# Mus musculus Slc27a6 Long-chain fatty acid transport protein 6

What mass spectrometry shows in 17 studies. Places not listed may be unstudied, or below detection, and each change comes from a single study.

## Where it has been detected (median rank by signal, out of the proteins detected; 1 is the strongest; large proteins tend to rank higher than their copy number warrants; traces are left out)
  back skin dermis | rank 670 of 1900 (1 study)
  testis | rank 2000 of 7200 (5 studies, 1900 to 3200)
  ear dermis | rank 1300 of 2000 (1 study)
  fibroblasts | rank 3700 of 7900 (1 study)
  lung | rank 4300 of 9100 (3 studies, 780 to 4500)
  cancer-associated fibroblasts | rank 3600 of 5500 (1 study)
  kidney | rank 4500 of 6800 (1 study)
  gonadal white adipocytes | rank 5100 of 7600 (1 study)

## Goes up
  mouse CD8 T cells activated and expanded in culture for 8 days | SGC-0946 vs DMSO | quantified only in SGC-0946 (n=4)
  medium conditioned for 24 h by gonadal white adipose tissue adipocytes from high-fat-diet-fed mice | medium from Atg7 knockout adipocytes vs medium from wild type adipocytes, both on high-fat diet | 2x (n=4)
  lung tissue of mice | bleomycin-induced fibrosis at day 28 vs healthy day 0 | 1.6x (n=4)
  testis of six-week-old male C57 mice | NHWD870 (4 mg/kg, 3 weeks) vs untreated | 1.4x (n=3)

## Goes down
  allograft tumors of mouse melanoma cells grown in C57BL/6 mice | Ndufs4 knockout vs non-targeting control | 1.6x (n=4)
  back skin of adult mice | imiquimod with vehicle gel vs vehicle gel only | 2.3x (n=6)